Title: Klc3 Kinesin light chain 3 in Mus musculus [Q91W40]

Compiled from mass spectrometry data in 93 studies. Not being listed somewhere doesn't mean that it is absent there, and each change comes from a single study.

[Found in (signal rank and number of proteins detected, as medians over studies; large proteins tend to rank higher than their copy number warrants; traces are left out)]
MIN6 cells  #1100 of 8300 (1 study)
paw skin  #1400 of 6900 (2 studies, 1300 to 1500)
lung fibroblasts  #1700 of 7100 (1 study)
small cell lung cancer cells  #1600 of 5700 (1 study)
induced regulatory T cells  #1400 of 3800 (1 study)
skin  #1800 of 5400 (2 studies, 1400 to 2300)
mIMCD3 cells  #1900 of 5400 (1 study)
pancreatic islets  #2200 of 7200 (4 studies, 1800 to 3100)
pancreatic epithelial cells  #1900 of 5400 (1 study)
neural retina  #2200 of 6200 (2 studies, 2000 to 2300)
podocytes  #2400 of 7400 (1 study)
sublingual gland  #1800 of 3900 (1 study)
olfactory bulb  #1700 of 3600 (1 study)
submandibular gland  #1900 of 3900 (1 study)
LM3 cells  #2400 of 5800 (1 study)
mammary tumor cells  #1700 of 2800 (2 studies)
saliva  #1700 of 2700 (1 study)
CD8+ T cells  #2900 of 7100 (3 studies, 1800 to 4600)
kidney medullary cells  #2200 of 4200 (1 study)
retina  #2500 of 4800 (7 studies, 1100 to 2900)
T cells  #3500 of 7400 (1 study)
brain  #3800 of 8100 (2 studies, 2000 to 5700)
pancreatic cancer organoids  #3100 of 5100 (1 study)
glomeruli  #4200 of 9700 (1 study)
mini-oocytes  #3400 of 6000 (1 study)
CD4+ T cells  #3600 of 6600 (2 studies, 2600 to 4700)
Hepa 1-6 cells  #4000 of 7800 (1 study)
activated CD4+ T cells  #3100 of 4400 (1 study)
NIH-3T3 cells  #3500 of 5700 (1 study)
Th17 cells  #3600 of 6000 (1 study)
cytotoxic T cells  #3800 of 6800 (3 studies, 3600 to 4100)
embryonic stem cells  #4000 of 7200 (3 studies, 1800 to 4600)
pancreas  #4200 of 7400 (2 studies, 4000 to 4400)
gastruloids  #3600 of 5500 (1 study)
E0771 cells  #3800 of 6000 (1 study)
lung adenocarcinoma cells  #3700 of 5500 (1 study)
embryonic fibroblasts  #4400 of 7700 (7 studies, 1900 to 5100)
thoracic aorta  #4600 of 7900 (1 study)
lung  #4300 of 6600 (7 studies, 2100 to 5300)
spermatocytes  #4400 of 7000 (1 study)
stomach  #4700 of 7700 (2 studies, 4300 to 5100)
Th2 cells  #4600 of 7200 (2 studies, 4100 to 5000)
striatum  #4800 of 7800 (1 study)
hepatoma cells  #5100 of 8600 (1 study)
testis  #5500 of 9500 (2 studies, 4600 to 6500)
thymus  #5100 of 7900 (2 studies, 4800 to 5300)
lymph node T cells  #4800 of 7000 (1 study)
forebrain  #5100 of 7600 (1 study)

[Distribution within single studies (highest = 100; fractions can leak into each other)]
paw skin 100
fractions of 4T1 cells: motile vesicles 100, large extracellular vesicles 77, 2800 g pellet 38, small extracellular vesicles 37, down to blebbisomes 32

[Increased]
TLR9 ligand added vs none, in wild-type B cells stimulated with anti-IgM and anti-CD40 — splenic CD23+ B cells from mice, purified and stimulated in vitro — 1.5x (n=4)
TLR9 ligand added vs none, in Rock1 knockout B cells stimulated with anti-IgM and anti-CD40 — splenic CD23+ B cells from mice, purified and stimulated in vitro — 1.4x (n=4)
Usp30 knockout vs wild type, IL-2 maintained — in vitro activated cytotoxic T lymphocytes from mouse, maintained in IL-2 — 1.6x (n=4)
50 nM rapamycin (40 h) vs DMSO in Elp3 knockout cells — mouse EPP2 pancreatic cancer cells with doxycycline-induced Cas9 — 2.6x (n=5)
medium from Atg7 knockout adipocytes vs medium from wild type adipocytes, both on high-fat diet — medium conditioned for 24 h by gonadal white adipose tissue adipocytes from high-fat-diet-fed mice — 2x (n=4)
hepatocyte-specific Atg7 knockout vs control — cytoplasmic fraction of livers from 3-month-old C57BL/6 mice — 2.3x
4F mini-oocytes (day 21) vs in vivo fully grown oocytes — oocyte-like cells (mini-oocytes) induced in culture from mouse embryonic stem cells vs fully grown oocytes collected from ovaries of mice — 2.3x (n=3)
8F mini-oocytes (day 21) vs in vivo fully grown oocytes — oocyte-like cells (mini-oocytes) induced in culture from mouse embryonic stem cells vs fully grown oocytes collected from ovaries of mice — 2.5x (n=3)
postnatal day 5 vs day 2 — oocytes isolated from mouse ovaries — 3x (n=6)

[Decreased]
anti-CD40 (40 h) vs naive — B cells purified from lymph nodes of adult C57BL/6 mice — quantified only in naive (n=3)
anti-CD40 + IL-4 (40 h) vs naive — B cells purified from lymph nodes of adult C57BL/6 mice — quantified only in naive (n=3)
anti-IgM (40 h) vs naive — B cells purified from lymph nodes of adult C57BL/6 mice — quantified only in naive (n=3)
anti-IgM + anti-CD40 (40 h) vs naive — B cells purified from lymph nodes of adult C57BL/6 mice — quantified only in naive (n=3); this study has 2 more such comparisons
CD3/CD28 activation for 24 h vs non-stimulated, empty vector — primary CD4+ T cells from mice transduced with an empty vector — 1.9x (n=4)
CD3/CD28 activation for 48 h vs non-stimulated, empty vector — primary CD4+ T cells from mice transduced with an empty vector — 1.8x (n=4)
CD3/CD28 stimulation for 48 h vs not stimulated, Foxk1 knockout — CD8+ T cells from wild-type mice — 1.7x (n=4)
48 h vs 0 h — mouse embryonic stem cell-derived gastruloids — 1.7x (n=3)
72 h vs 0 h — mouse embryonic stem cell-derived gastruloids — 1.5x (n=3)
96 h vs 0 h — mouse embryonic stem cell-derived gastruloids — 2.4x (n=3)
IL-4 and IL-33 vs untreated — cultured primary mouse mast cells — 1.7x (n=4)
IgE, IL-4 and IL-33 vs untreated — cultured primary mouse mast cells — 1.5x (n=4)
postnatal day 15 vs day 10 — oocytes isolated from mouse ovaries — 4.1x (n=6)
zygotene vs leptotene spermatocytes — sorted male germ cells from mouse testis — 3.1x (n=3)
early pachytene vs zygotene spermatocytes — sorted male germ cells from mouse testis — 1.6x (n=3)

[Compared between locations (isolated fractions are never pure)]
MoVes vs small EVs — extracellular vesicles from mouse 4T1 breast cancer cells — 2.8x higher (n=3)
lung vs liver, ZT7 — Mus musculus nuclear extract — 31x higher (n=3)
lung vs liver, ZT10 — Mus musculus nuclear extract — 22x higher (n=3)

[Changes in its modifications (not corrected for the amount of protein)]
S167 phosphorylation (Q91W40): 32 °C vs 37 °C, both in 350 mOsm/l medium — quiescent primary lung fibroblasts from mice, grown to confluence in culture — 1.6x higher (n=2)
S431 phosphorylation (Q91W40): norepinephrine (30 min) vs untreated — isolated pancreatic islets of mice — 1.6x lower (n=3)
S501 phosphorylation (Q91W40): JAK2 V617F vs wild-type JAK2, both untreated — mouse Ba/F3 pro-B cells expressing JAK2 — quantified only in WT untreated (n=4)
S501 phosphorylation (Q91W40): 72 h of epiblast-like cell induction vs untreated — mouse embryonic stem cells (E14TG2a) differentiated towards epiblast-like cells — 8.9x higher (n=4)
S506 phosphorylation (Q91W40): 4OHT induction of cRAF-ErT2 (2 h) vs non-induced, both with DMSO — Erk1-knockout, Erk2-null mouse embryonic stem cells expressing analogue-sensitive Erk2 Q103A and inducible cRAF-ErT2 — 2x higher (n=3)
S506 phosphorylation (Q91W40): 1-NM-PP1 vs DMSO pretreatment, both with 4OHT induction — Erk1-knockout, Erk2-null mouse embryonic stem cells expressing analogue-sensitive Erk2 Q103A and inducible cRAF-ErT2 — 1.8x lower (n=3)